# LOC100158115 Acyl-coenzyme A thioesterase 4 in Sus scrofa [F1S3I9]

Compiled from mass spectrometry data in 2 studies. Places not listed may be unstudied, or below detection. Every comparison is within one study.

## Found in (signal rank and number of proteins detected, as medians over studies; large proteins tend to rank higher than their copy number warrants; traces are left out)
- anterior pituitary cells — no. 2900 of 6400 (1 study)
- caudate nucleus — no. 2600 of 5100 (1 study)
- cerebral cortex — no. 2600 of 4600 (1 study)